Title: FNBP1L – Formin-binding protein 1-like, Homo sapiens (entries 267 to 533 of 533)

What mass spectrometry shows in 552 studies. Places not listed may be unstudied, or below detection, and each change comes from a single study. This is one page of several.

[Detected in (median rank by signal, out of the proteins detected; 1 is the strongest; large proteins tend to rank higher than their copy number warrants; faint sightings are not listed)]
  NIH:OVCAR-3 cells: no. 3000 of 4900 (1 study)
  kidney: no. 2800 of 4500 (3 studies, 940 to 2900)
  jejunal mucosa: no. 3400 of 6400 (1 study)
  SK-MEL-239 cells: no. 2900 of 4700 (1 study)
  Ewing sarcoma xenograft tumors (Homo sapiens with Mus musculus): no. 3200 of 5600 (1 study)
  SW480 cells: no. 3800 of 7900 (5 studies, 1500 to 5500)
  MDA-MB-415 cells: no. 2700 of 4000 (1 study)
  MDA-MB-231-LM2 cells: no. 3200 of 5600 (1 study)
  HaCaT cells: no. 3900 of 8400 (3 studies, 2200 to 5000)
  KM12 cells: no. 3200 of 5500 (2 studies, 2600 to 3800)
  HEL92.1.7 cells: no. 3300 of 5800 (1 study)
  kidney organoids: no. 2800 of 4200 (1 study)
  HCC1937 cells: no. 2800 of 4100 (1 study)
  esophagus: no. 3400 of 6000 (1 study)
  jejunal enteroids: no. 3600 of 6700 (1 study)
  NALM-6 cells: no. 3900 of 8100 (1 study)
  prefrontal cortex: no. 4000 of 8500 (1 study)
  Panc 10.05 cells: no. 3200 of 5500 (1 study)
  cultured adipocytes: no. 3400 of 6000 (1 study)
  VL-17A cells: no. 3400 of 6100 (1 study)
  MCF-7 cells: no. 3800 of 7400 (13 studies, middle half 3400 to 4400)
  HepAD38 cells: no. 2900 of 4400 (1 study)
  A431 cells: no. 3900 of 8000 (2 studies, 3600 to 4300)
  brain microvascular endothelial cells: no. 3600 of 6500 (2 studies, 3000 to 4200)
  mesenchymal stem cells: no. 3700 of 6900 (2 studies, 3600 to 3700)
  OECM-1 cells: no. 3600 of 6700 (1 study)
  H441 cells: no. 3900 of 7700 (2 studies, 3800 to 4000)
  substantia nigra: no. 3100 of 5000 (2 studies, 2900 to 3400)
  TIG-3 cells: no. 3600 of 6700 (1 study)
  colon mucosa: no. 2900 of 4200 (1 study)
  kidney tubules: no. 3100 of 5000 (1 study)
  HCT116 cells: no. 3700 of 7000 (12 studies, middle half 3300 to 4200)
  Huh7 cells (Homo sapiens with MERS coronavirus): no. 3700 of 6900 (1 study)
  iPSC-derived cardiomyocytes: no. 3600 of 6500 (3 studies, 2700 to 3700)
  colorectal tumor: no. 3500 of 6100 (3 studies, 2400 to 4300)
  HepG2 cells: no. 4000 of 7700 (13 studies, middle half 3200 to 4300)
  skin tumor: no. 3700 of 6500 (1 study)
  SK-N-BE(2) cells (Homo sapiens with Human alphaherpesvirus 3): no. 3400 of 5600 (1 study)
  fibroblasts: no. 3800 of 6800 (1 study)
  fibroblasts (Homo sapiens with human cytomegalovirus): no. 3700 of 6600 (1 study)
  HEK293T cells (Homo sapiens with Severe acute respiratory syndrome coronavirus 2): no. 3400 of 5200 (1 study)
  osteoblasts: no. 3900 of 7100 (1 study)
  LPS141 cells: no. 4200 of 8200 (1 study)
  HEK293T cells: no. 4000 of 7400 (13 studies, middle half 3300 to 4800)
  MAST109 cells: no. 4400 of 8700 (1 study)
  right atrium: no. 3500 of 5300 (1 study)
  transplanted colon organoids: no. 3300 of 4700 (1 study)
  HCCLM3 cells: no. 3600 of 5800 (1 study)
  myotubes: no. 3300 of 4800 (1 study)
  left atrium: no. 3500 of 5300 (1 study)
  Jurkat cells: no. 4100 of 7100 (8 studies, middle half 3600 to 4100)
  pancreatic cancer cells: no. 4000 of 7000 (2 studies, 3500 to 4600)
  Flp-In 293 cells: no. 4300 of 7700 (1 study)
  ME-1 cells: no. 3700 of 5800 (1 study)
  OVSAHO cells: no. 3500 of 5000 (1 study)
  PEO1 cells: no. 3900 of 6300 (1 study)
  Merkel cell carcinoma xenograft tumor (Homo sapiens with Mus musculus): no. 5100 of 11000 (1 study)
  LNCaP cells: no. 4400 of 7700 (2 studies, 4300 to 4400)
  PNT1A cells: no. 3600 of 5300 (1 study)
  iPSC-derived midbrain progenitor cells: no. 4100 of 6700 (1 study)
  HUVEC-CS cells: no. 3800 of 5900 (1 study)
  Mast97 cells: no. 4700 of 8700 (1 study)
  LGG275 astrocytoma cells: no. 3700 of 5300 (1 study)
  EGI-1 cells: no. 3800 of 5800 (1 study)
  synovial fibroblasts: no. 3900 of 6000 (1 study)
  THP-1 macrophages: no. 4300 of 7100 (1 study)
  dermal fibroblasts: no. 3900 of 5900 (3 studies, 3300 to 5800)
  lung tumor: no. 3900 of 5800 (2 studies, 3000 to 4800)
  proximal tubular epithelial cells: no. 4100 of 6400 (1 study)
  THP-1 macrophages (Homo sapiens with Vaccinia virus): no. 4400 of 7200 (1 study)
  JJN-3 cells: no. 4800 of 8400 (1 study)
  bone marrow mesenchymal stromal cells: no. 4000 of 5800 (1 study)
  OV81.2 cells: no. 4400 of 7200 (1 study)
  valve interstitial cells: no. 4600 of 7600 (1 study)
  SKOV3-IP1 cells: no. 4200 of 6300 (1 study)
  KCNR cells: no. 5000 of 8700 (1 study)
  SK-N-BE(2) cells: no. 4300 of 6600 (2 studies, 3600 to 5000)
  SW1463 cells: no. 4900 of 8600 (1 study)
  QBI-293 cells: no. 4500 of 7000 (1 study)
  liver metastasis: no. 4500 of 7000 (1 study)
  lung adenocarcinoma cells: no. 4600 of 7100 (2 studies, 3900 to 5300)
  HAP1 cells: no. 4600 of 7200 (7 studies, 2600 to 5400)
  bone marrow mesenchymal stem cells: no. 4600 of 7100 (1 study)
  HEK293 Flp-In cells: no. 5000 of 8400 (1 study)
  HFFF2 cells: no. 4500 of 6700 (1 study)
  HFFF2 cells (Homo sapiens with Human betaherpesvirus 5): no. 4600 of 6800 (1 study)
  A375 cells: no. 5100 of 8600 (2 studies, 5000 to 5300)
  SK-MEL-147 cells: no. 5000 of 8000 (1 study)
  K562 cells: no. 5100 of 8100 (5 studies, 3000 to 5400)
  exocrine pancreas: no. 4600 of 6700 (1 study)
  SEM cells: no. 5100 of 8100 (1 study)
  COR-L24 cells: no. 5300 of 8500 (1 study)
  OV231 cells: no. 4800 of 7200 (1 study)
  NCI-H660 cells: no. 5600 of 9500 (1 study)
  cultured cancer cells: no. 5200 of 8300 (1 study)
  skin organoid epidermis: no. 4800 of 7100 (1 study)
  HMC3 cells: no. 5200 of 8200 (1 study)
  PSN1 cells: no. 5500 of 8900 (1 study)
  microglia: no. 5000 of 7200 (1 study)
  293T cells (Homo sapiens with Severe acute respiratory syndrome coronavirus 2): no. 5100 of 7600 (1 study)
  293T cells: no. 5100 of 7600 (1 study)
  IMR-90 cells: no. 5100 of 7500 (1 study)
  TT cells: no. 5400 of 8100 (1 study)
  iPSC-derived macrophages: no. 5900 of 9100 (1 study)
  Flp-In T-REx 293 cells: no. 5700 of 8300 (1 study)

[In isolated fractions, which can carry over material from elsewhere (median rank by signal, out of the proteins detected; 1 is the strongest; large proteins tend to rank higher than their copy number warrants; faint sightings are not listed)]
  iPSC-derived astrocytes, extracellular vesicles: no. 580 of 3600 (1 study)
  iPSC-derived astrocytes, extracellular vesicles (Homo sapiens with JC polyomavirus): no. 670 of 3600 (1 study)
  iPSC-derived cortical neurons, insoluble fraction: no. 940 of 3200 (1 study)
  Huh7 cells, cytoplasm: no. 1400 of 5700 (1 study)
  LS1034 cells, culture medium: no. 1500 of 5700 (1 study)
  HBEC34-KT cells, culture medium: no. 1500 of 5000 (1 study)

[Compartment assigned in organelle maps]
  cytosol: SGBS adipocytes, SGBS preadipocytes
  nucleus (UniProt gives cytoplasm and cytoskeleton): CFBE41o- cells

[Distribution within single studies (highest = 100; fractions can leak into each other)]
  autonomic ganglia cancer cell lines 100, prostate cancer cell lines 85, endometrium cancer cell lines 80, large intestine cancer cell lines 70, down to haematopoietic and lymphoid cancer cell lines 30
  RERF-LC-KJ cells 100, ABC-1 cells 21, PC-3 cells 10
  SK-BR-3 cells 100, HCC1187 cells 76, HCC70 cells 59, HCC1954 cells 52, down to BT-549 cells 40
  MDA-MB-453 cells 100, HCC1599 cells 87, MDA-MB-468 cells 86, SUM185PE cells 83, down to HCC2157 cells 46
  induced pluripotent stem cells 100, embryoid bodies 80, foreskin fibroblasts 18
  induced pluripotent stem cells 100, HT-29 cells 37, RKO cells 20
  embryonic stem cells 100, embryoid bodies 84, foreskin fibroblasts 44
  embryoid bodies 100, embryonic stem cells 78, foreskin fibroblasts 40
  G-361 cells 100, SK-MEL-3 cells 75, SH-4 cells 45, SK-MEL-1 cells 44, down to RPMI-7951 cells 29
  ALL-PO cells 100, HAL-01 cells 60, COG-LL-394h cells 51, SUP-B15 cells 48, down to Kasumi-10 cells 14
  SK-N-AS cells 100, CAL-33 cells 56, Jurkat cells 38, HEK293T cells 29
  U2OS cells 100, RPE1 cells 51, HCT116 cells 49, HEK293T cells 35
  SNU-182 cells 100, PLC/PRF/5 cells 92, HuH-6 cells 83, HuH-1 cells 72, down to SNU-387 cells 6
  NCI-H2030 cells 100, SK-MEL-2 cells 88, A431 cells 77, MCF7 cells 76, down to K562 cells 12
  PANC-1 cells 100, MIA PaCa-2 cells 43, AsPC-1 cells 32, HPAC cells 25, down to Panc 10.05 cells 19
  SNU-182 cells 100, PLC/PRF/5 cells 92, Huh-6 cells 84, HuH-1 cells 72, down to SNU-387 cells 6
  KURAMOCHI cells 100, IGROV1 cells 87, JHOC-5 cells 82, NIH:OVCAR-3 cells 64, down to A2780 cells 26

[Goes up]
  gemcitabine (20 nM, 24 h) vs untreated [human A375 melanoma cells]: 1.6× (n=3)
  vemurafenib (24 h) vs untreated [human A375 melanoma cells]: 1.7× (n=3)
  triple-negative breast tumor vs matched adjacent non-tumor tissue [surgically resected breast tissue from patients with triple-negative breast cancer]: 1.6× (n=9)
  SARS-CoV-2 infection (24 h) vs mock [human Calu-3 cells]: 1.9× (n=3)
  14 days of differentiation (PBS) vs undifferentiated [human neural stem cells differentiated in culture for 14 days vs human neural stem cells in culture]: 2.1× (n=3)
  polychromatophilic stage vs late basophilic stage [FACS-sorted erythroid cells from in vitro differentiation of human CD34+ hematopoietic stem and progenitor cells]: 1.5× (n=4)
  orthochromatic stage vs polychromatophilic stage [FACS-sorted erythroid cells from in vitro differentiation of human CD34+ hematopoietic stem and progenitor cells]: 2× (n=4)
  doxycycline-induced EWSR1-ERG knockdown vs untreated [human EW-3 Ewing sarcoma cells with doxycycline-inducible EWSR1-ERG shRNA]: 2× (n=3)
  chronic heat stress 39 °C for 4 days vs 37 °C, Hsp90α knockout [human HEK293T cells]: 1.5× (n=3)
  DMAC1 knockout vs wild type [human HEK293T cells]: 1.9× (n=3)
  14 days on 3D PDMS scaffolds vs day 0 [CD34-positive hematopoietic stem cells from mobilized peripheral blood of healthy donors, expanded in vitro]: 2.3× (n=4)
  9 days of differentiation vs undifferentiated iPSCs [human iPSC-derived NGN2-induced glial-free excitatory neurons (igNeurons) differentiated from iPSCs]: 1.6× (n=3)
  iPSC 201B7 vs parental dermal fibroblasts [human induced pluripotent stem cells 201B7 vs human dermal fibroblasts HDF1388 in culture]: 4.1× (n=3)
  day 10 of neuronal differentiation vs undifferentiated iPSCs [human KOLF2.1J iPSCs differentiated into neurons in culture]: 2.4× (n=5)
  day 14 of neuronal differentiation vs undifferentiated iPSCs [human KOLF2.1J iPSCs differentiated into neurons in culture]: 2.5× (n=5)
  day 21 of neuronal differentiation vs undifferentiated iPSCs [human KOLF2.1J iPSCs differentiated into neurons in culture]: 2× (n=5)
  day 28 of neuronal differentiation vs undifferentiated iPSCs [human KOLF2.1J iPSCs differentiated into neurons in culture]: 2.2× (n=5)
  day 5 vs day 3 of doxycycline-induced NGN3 differentiation [human NGN3-inducible iPSC-derived neurons (NGN3m line) differentiated in culture]: 2× (n=3)
  hepatocellular carcinoma tumor vs adjacent non-tumor tissue [liver tissue from patients with hepatocellular carcinoma]: 3× (n=124)
  MALAT1 knockdown vs negative control [human LM3 hepatocellular carcinoma cells]: 1.5× (n=3)
  10 nM R1881 vs ethanol vehicle [human LNCaP cells grown in charcoal-stripped serum medium]: 2.5× (n=3)
  palbociclib (7 days) vs DMSO, in serum-containing medium [human MDA-MB-231 breast cancer cells]: 1.4× (n=2)
  palbociclib (7 days) vs DMSO, serum-free medium for the last 24 h [human MDA-MB-231 breast cancer cells]: 1.4× (n=3)
  doxycycline-induced EWSR1-FLI1 knockdown vs untreated [human MHH-ES-1 Ewing sarcoma cells with doxycycline-inducible EWSR1-FLI1 shRNA]: 1.8× (n=3)
  RMC-7977 (168 h) vs DMSO [human PANC-1 pancreatic cancer cells]: 1.7× (n=3)
  doxycycline-induced EWSR1-FLI1 knockdown vs untreated [human RH-1 Ewing sarcoma cells with doxycycline-inducible EWSR1-FLI1 shRNA]: 1.7× (n=3)
  palbociclib 6 days vs 2 days [human RPE1 cells arrested in G1 with palbociclib]: 1.4× (n=3)
  differentiated vs undifferentiated, wild type [human SH-SY5Y neuroblastoma cells]: 1.9× (n=3)
  FT671 vs DMSO, undifferentiated [human SH-SY5Y neuroblastoma cells]: 1.6× (n=3)
  doxycycline-induced EWSR1-FLI1 knockdown vs untreated [human TC-32 Ewing sarcoma cells with doxycycline-inducible EWSR1-FLI1 shRNA]: 1.8× (n=3)

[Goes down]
  dBET6-resistant vs parental [human A1847 ovarian cancer cells]: 1.9× (n=4)
  thalidomide-degrader-resistant vs parental [human A1847 ovarian cancer cells]: 2.1× (n=4)
  day 25 vs day 0 of differentiation [human cerebral organoids derived from stem cells]: 1.3× (n=4)
  interferon gamma (600 ng/ml, 48 h) vs DMSO vehicle control [colorectal cancer patient-derived organoid cells expanded in culture]: 1.4× (n=3)
  cortical organoids (BrainPhys medium) vs undifferentiated iPSCs [10-week cortical organoids differentiated from human induced pluripotent stem cells vs human induced pluripotent stem cells (UCLiOO017-A-1 line)]: 1.8× (n=3)
  Plasmax vs DMEM culture medium [human CRL-1620 brain cancer cells]: quantified only in DMEM (n=3)
  60 days of differentiation vs undifferentiated stem cells [human neocortex-derived neuroepithelial stem cell cultures]: 3.4× (n=3)
  90 days of differentiation vs undifferentiated stem cells [human neocortex-derived neuroepithelial stem cell cultures]: 1.6× (n=3)
  120 days of differentiation vs undifferentiated stem cells [human neocortex-derived neuroepithelial stem cell cultures]: 1.6× (n=2)
  BRG1 knockout after 8 months vs early time point [human HCT116 colorectal cancer cells]: 1.7× (n=2)
  day 12 of hepatogenic differentiation vs day 0 undifferentiated [human induced pluripotent stem cells undergoing hepatogenic differentiation]: 1.6× (n=4)
  day 12 of HC3X differentiation vs day 0 undifferentiated [human induced pluripotent stem cells undergoing hepatogenic differentiation]: 1.9× (n=4)
  day 20 of HC3X differentiation vs day 0 undifferentiated [human induced pluripotent stem cells undergoing hepatogenic differentiation]: 2× (n=4)
  narciclasine (24 h) vs DMSO [human HMC3 microglial cells]: 1.6× (n=3)
  Torin2 (24 h) vs DMSO [human HMC3 microglial cells]: 1.7× (n=3)
  CD44 siRNA knockdown vs control [human Hs578T breast cancer cells]: 1.4× (n=3)
  50 µM mitragynine (24 h) vs DMSO vehicle [human HT-29 colorectal adenocarcinoma cells]: 1.5× (n=5)
  Inflachromene (5 days) vs untreated [proliferative early-passage human IMR90 lung fibroblasts]: 1.6× (n=3)
  day 2 vs day 0 of neuronal differentiation [H9 human embryonic stem cells differentiating into induced neurons by NGN2 induction]: 1.4× (n=2)
  day 4 vs day 0 of neuronal differentiation [H9 human embryonic stem cells differentiating into induced neurons by NGN2 induction]: 1.4× (n=2)
  day 8 vs day 0 of neuronal differentiation [H9 human embryonic stem cells differentiating into induced neurons by NGN2 induction]: 1.7× (n=2)
  day 10 vs day 0 of neuronal differentiation [H9 human embryonic stem cells differentiating into induced neurons by NGN2 induction]: 1.5× (n=2)
  day 60 vs day 5 of maturation, cTnC D65A mutant [human iPSC-derived cardiomyocytes]: 4.6× (n=3)
  day 3 of neuronal differentiation vs undifferentiated iPSCs [human KOLF2.1J iPSCs differentiated into neurons in culture]: 1.8× (n=5)
  day 3 vs day 0 of doxycycline-induced NGN3 differentiation [human NGN3-inducible iPSC-derived neurons (NGN3m line) differentiated in culture]: 1.8× (n=3)
  day 7 of differentiation vs day 0 iPSCs [human Ff-I01 iPSCs differentiated into hepatocyte-like cells in 2D culture]: 2.1× (n=3)
  day 9 of differentiation vs day 0 iPSCs [human Ff-I01 iPSCs differentiated into hepatocyte-like cells in 2D culture]: 1.4× (n=3)
  day 11 of differentiation vs day 0 iPSCs [human Ff-I01 iPSCs differentiated into hepatocyte-like cells in 2D culture]: 1.5× (n=3)
  day 13 of differentiation vs day 0 iPSCs [human Ff-I01 iPSCs differentiated into hepatocyte-like cells in 2D culture]: 1.8× (n=3); this study has 2 more such comparisons
  chronic BRAF-inhibitor resistant vs parental, both DMSO-treated [human K029A melanoma cells]: 2.1× (n=3)
  differentiation day 4 (96 h) vs proliferating myoblasts (day -1) [immortalized human KM155C25 skeletal muscle satellite cells]: 1.4× (n=3)
  LNCaP prostate cancer cells vs benign RWPE-1 cells, both in MEM [human LNCaP prostate cancer cells vs human RWPE-1 benign prostate epithelial cells]: 1.8× (n=3)
  squamous cell carcinoma vs adenocarcinoma [early-stage non-small cell lung cancer tumours]: 1.4× (n=32)
  co-culture with neural progenitor cells vs spheroids alone [human MCF-7 breast cancer cells FACS-sorted from 3D spheroids]: 1.4× (n=4)
  WEHI-092 (10 µM, 24 h) vs DMSO [human MDA-MB-231 breast cancer cells]: 4.7× (n=5)
  WEHI-092 (24 h) vs DMSO [human MDA-MB-231 breast cancer cells]: 4.7× (n=5)
  5 uM brequinar (24 h) vs DMSO [human PaTu-8902 pancreatic cancer cells]: 1.3× (n=3)
  day 18 vs day 0 of neuronal induction, 3D culture [human ReNcell neural stem cells differentiated into neurons]: 1.6× (n=2)
  enlarged cells vs contact-inhibited cells, both in palbociclib for 6 days [human RPE1 cells arrested in G1 with palbociclib]: 1.3× (n=3)
  rosiglitazone vs DMSO (8 days) [in vitro differentiated human SGBS adipocytes]: 1.8× (n=3)
  10 µM TBBPA vs DMSO (8 days) [in vitro differentiated human SGBS adipocytes]: 3.4× (n=4)
  10 µM TBBPS vs DMSO (8 days) [in vitro differentiated human SGBS adipocytes]: 1.6× (n=4)
  10 µM TCBPA vs DMSO (8 days) [in vitro differentiated human SGBS adipocytes]: 3.1× (n=4)
  10 µM TCBPS vs DMSO (8 days) [in vitro differentiated human SGBS adipocytes]: 1.5× (n=4)
  4 days vs 0 min of differentiation [human pluripotent stem cells differentiating into cerebral organoids]: 1.3× (n=4)
  8 days vs 0 min of differentiation [human pluripotent stem cells differentiating into cerebral organoids]: 1.4× (n=4)
  CPSF6 knockdown vs non-silencing control, both at 37 °C [human U-2 OS osteosarcoma cells]: 3.3× (n=4)
  CPSF6 knockdown vs non-silencing control, both at 39 °C [human U-2 OS osteosarcoma cells]: 2.7× (n=4)
  32 °C vs 37 °C in non-silencing control cells [human U-2 OS osteosarcoma cells]: 1.8× (n=4)
  H2O2 (60 min) vs untreated [chromatin fraction of human U2OS cells]: 1.6× (n=4)
  TA shRNA knockdown vs no knockdown, both with doxycycline for 9 days [human WaGa Merkel cell carcinoma cells]: 1.6× (n=3)

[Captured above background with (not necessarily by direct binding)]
  CD9-TurboID vs cytosolic TurboID, 60 min biotin [streptavidin pull-downs of biotinylated proteins from CD9-knockout human A549 lung epithelial cells]: 4.3× (n=3)
  CD9-TurboID vs cytosolic TurboID, 240 min biotin [streptavidin pull-downs of biotinylated proteins from CD9-knockout human A549 lung epithelial cells]: 5.3× (n=3)
  LYN-miniTurbo pull-down vs GFP-miniTurbo, both DMSO [streptavidin pull-downs of miniTurbo proximity labelling in human Flp-In T-REx 293 cells]: 3.1× (n=3)
  APEX2-HspB2 with equimolar HspB3 vs APEX2-NLS control [streptavidin pull-downs of biotinylated proteins from human HEK293T cells]: 6× (n=2)
  FLAG-Tau V337M pull-down vs no-tag control [anti-FLAG pull-downs from human iPSC-derived neurons]: 2× (n=8)
  Kv1.3-TurboID fusion pull-down vs non-TurboID control pull-down [streptavidin pull-downs of biotinylated proteins from human Jurkat T cells]: quantified only in Kv1.3-TurboID (n=3)

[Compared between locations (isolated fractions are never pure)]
  fibroblasts vs iPSCs [Homo sapiens]: 5.6× lower (n=3)
  foreskin fibroblasts vs H9 embryonic stem cells [Homo sapiens]: 2.2× lower (n=3)
  foreskin fibroblasts vs HS980 embryonic stem cells [Homo sapiens]: 1.9× lower (n=3)
  immortalized HCMEC/D3 cells vs primary HBMVEC [Homo sapiens]: 1.8× lower (n=3)
  HepG2 cells vs PH5CH hepatocytes [Homo sapiens]: 1.9× higher (n=3)
  HT-29 cells vs iPSCs [Homo sapiens]: 2.6× lower (n=3)
  hiPS cells vs HEK293 cells, both carrying inducible KRAB-dCas9 [Homo sapiens]: 2.2× higher (n=3)
  neurites vs somata, wild-type ZNF804A [Homo sapiens iPSC-derived cortical neurons]: 2× higher (n=5)
  KURAMOCHI vs OVSAHO cells [Homo sapiens]: 2.1× higher (n=6)
  KURAMOCHI vs CAOV3 cells [Homo sapiens]: 3.1× higher (n=6)
  RKO cells vs iPSCs [Homo sapiens]: 5× lower (n=3)

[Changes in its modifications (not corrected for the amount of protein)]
  K225 acetylation (Q5T0N5): MS-275 (3 µM, 24 h) vs untreated [human HAP1 cells]: 1.4× higher (n=3)
  K321 acetylation (Q5T0N5): HDAC3 knockout with catalytically inactive HDAC3 vs wild type [human HAP1 cells]: 1.7× higher (n=3)
  S295 phosphorylation (Q5T0N5): CT45 siRNA vs control siRNA, untreated [human 59M ovarian cancer cells]: 2× lower (n=4)
  S295 phosphorylation (Q5T0N5): CT45 siRNA vs control siRNA, carboplatin [human 59M ovarian cancer cells]: quantified only in siCT45 carboplatin (n=4)
  S295 phosphorylation (Q5T0N5): HBSS starvation (1 h) vs fed DMEM [human A549 cells]: 1.8× higher (n=6)
  S295 phosphorylation (Q5T0N5): CRP-XL (10 µg/ml, 5 min) vs resting [washed blood platelets from healthy adult volunteers]: 1.3× lower (n=5)
  S295 phosphorylation (Q5T0N5): orthochromatic stage vs polychromatophilic stage [FACS-sorted erythroid cells from in vitro differentiation of human CD34+ hematopoietic stem and progenitor cells]: 3.1× higher (n=4)
  S295 phosphorylation (Q5T0N5): Salmonella infection (30 min) vs uninfected [human HCT116 cells]: 2× higher (n=3)
  S295 phosphorylation (Q5T0N5): advanced heart failure vs non-failing control [left ventricle myocardium of adult humans]: 1.7× higher (n=8)
  S295 phosphorylation (Q5T0N5): activation for 6 h vs unstimulated [human Jurkat T cells]: 2.4× lower (n=3)
  S295 phosphorylation (Q5T0N5): activation for 18 h vs unstimulated [human Jurkat T cells]: 2.2× lower (n=3)
  S295 phosphorylation (Q5T0N5): PIM3 overexpression vs control [human liver cancer cells]: 2.2× higher (n=3)
  S295 phosphorylation (Q5T0N5): DYRK1B-SFB overexpression (doxycycline, 36 h) vs DYRK1B control line [human RPE1 epithelial cells]: 2× higher (n=2)
  S295 phosphorylation (Q5T0N5): DYRK1A(WT)-SFB overexpression vs parental [human RPE-1 retinal pigment epithelial cells]: 1.5× higher (n=4)
  S295 phosphorylation (Q5T0N5): kinase-dead DYRK1A(K188R)-SFB vs wild-type DYRK1A-SFB overexpression [human RPE-1 retinal pigment epithelial cells]: 1.5× lower (n=4)
  S295 phosphorylation (Q5T0N5): 2 µM rosiglitazone vs solvent control [differentiated human SGBS adipocytes at day 12]: 1.9× higher (n=4)
  S295 phosphorylation (Q5T0N5): 4 days vs 0 min of differentiation [human pluripotent stem cells differentiating into cerebral organoids]: 1.5× lower (n=4)
  S295 phosphorylation (Q5T0N5): 8 days vs 0 min of differentiation [human pluripotent stem cells differentiating into cerebral organoids]: 1.7× lower (n=4)
  S488 phosphorylation (Q5T0N5): 10% serum (10 min) vs untreated [human DLD-1 cells]: 1.8× higher (n=4)
  S488 phosphorylation (Q5T0N5): Salmonella infection (30 min) vs uninfected [human HCT116 cells]: 2× higher (n=3)
  S488 phosphorylation (Q5T0N5): Salmonella infection (2 h) vs uninfected [human HCT116 cells]: 1.7× higher (n=3)
  S488 phosphorylation (Q5T0N5): activation for 18 h vs unstimulated [human Jurkat T cells]: 2.1× higher (n=3)
  S488 phosphorylation (Q5T0N5): 2 µM rosiglitazone vs solvent control [differentiated human SGBS adipocytes at day 12]: 1.7× higher (n=4)
  S488 phosphorylation (Q5T0N5): LB-100 (4 µM, 12 h) vs untreated [human SW-480 colorectal adenocarcinoma cells]: 2.3× higher (n=4)
  S501 phosphorylation (Q5T0N5): MRTX1257 (24 h) vs DMSO [human NCI-H358 lung cancer cells]: 1.9× higher (n=4)
  S501 phosphorylation (Q5T0N5): 10% serum (10 min) vs untreated [human HaCaT cells]: 2.2× lower (n=4)
  S501 phosphorylation (Q5T0N5): 8 days vs 0 min of differentiation [human pluripotent stem cells differentiating into cerebral organoids]: 1.3× lower (n=4)
  S505 phosphorylation (Q5T0N5): hypoxia and glucose deprivation vs normoxia and glucose-replete [human 5637 bladder cancer cells]: 1.9× lower (n=3)
  S505 phosphorylation (Q5T0N5): CT45 siRNA vs control siRNA, carboplatin [human 59M ovarian cancer cells]: 1.7× higher (n=4)
  S505 phosphorylation (Q5T0N5): hydrocortisone (2.75 µM, 48 h) vs vehicle [human H1944 lung adenocarcinoma cells grown after hormone deprivation]: 3.4× higher (n=3)
  S505 phosphorylation (Q5T0N5): 2 µM rosiglitazone vs solvent control [differentiated human SGBS adipocytes at day 12]: 2.3× lower (n=4)
  S505 phosphorylation (Q5T0N5): differentiated adipocytes (solvent) vs preadipocytes [differentiated human SGBS adipocytes at day 12 vs human SGBS preadipocytes]: 17× higher (n=4)
  T293 phosphorylation (Q5T0N5): USP7 inhibitor (4 h) vs untreated [human retinal pigment epithelial cells]: 1.4× lower (n=2)
  T293 phosphorylation (Q5T0N5): okadaic acid vs untreated [human retinal pigment epithelial cells]: 1.5× higher (n=3)
  T298 phosphorylation (Q5T0N5): 4 days vs 0 min of differentiation [human pluripotent stem cells differentiating into cerebral organoids]: 1.4× lower (n=4)
  T298 phosphorylation (Q5T0N5): 8 days vs 0 min of differentiation [human pluripotent stem cells differentiating into cerebral organoids]: 1.7× lower (n=4)
  T496 phosphorylation (Q5T0N5): 2 µM rosiglitazone vs solvent control [differentiated human SGBS adipocytes at day 12]: 2.7× lower (n=4)
  T496 phosphorylation (Q5T0N5): differentiated adipocytes (solvent) vs preadipocytes [differentiated human SGBS adipocytes at day 12 vs human SGBS preadipocytes]: quantified only in solvent (n=4)
  Y291 tyrosine phosphorylation (Q5T0N5): 3-IB-PP1 (120 min) vs DMSO [human TMD8 B-cell lymphoma cells expressing analog-sensitive CSK-T266G]: 1.6× lower (n=2)